5-Methylthioribose

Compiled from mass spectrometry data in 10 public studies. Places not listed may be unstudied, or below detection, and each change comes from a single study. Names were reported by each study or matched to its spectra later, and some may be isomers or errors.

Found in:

• blood plasma (Homo sapiens) [4 studies]
• blood plasma (Mus musculus) [2 studies]
• edible part (Allium sativum) [1 study]
• edible part (Beta vulgaris) [1 study]
• edible part (Capsicum annuum) [1 study]
• blood serum (Homo sapiens) [1 study]
• blood serum (Homo sapiens with Plasmodium falciparum) [1 study]
• urine (Homo sapiens) [1 study]
• right ventricle (Rattus norvegicus) [1 study]
• edible part (Solanum lycopersicum) [1 study]
• cultured cells (Trypanosoma brucei brucei) [1 study]

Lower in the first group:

• EDTA blood plasma of 10-month-old male db/db mice vs EDTA blood plasma of 10-month-old male db/m mice; db/db diabetic vs db/m control, both at night (ZT17): 2-fold (n=3)

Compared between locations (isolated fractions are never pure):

• Mus musculus tissue homogenate supernatant; galea vs brain, day 3 post-infection: 2.6-fold lower (n=5)